FSD1L, Fibronectin type III and SPRY domain containing 1 like, Macaca fascicularis [A0A2K5U9Q2]

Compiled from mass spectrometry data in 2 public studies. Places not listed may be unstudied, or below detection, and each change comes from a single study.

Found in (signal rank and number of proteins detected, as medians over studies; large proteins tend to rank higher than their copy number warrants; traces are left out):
* spinal cord  no. 1100 of 5200 (1 study)
* cerebral cortex  no. 2100 of 5300 (1 study)

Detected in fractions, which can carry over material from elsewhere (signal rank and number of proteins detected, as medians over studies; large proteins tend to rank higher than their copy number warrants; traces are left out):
* cerebral cortex, synaptosomes  no. 2000 of 7900 (1 study)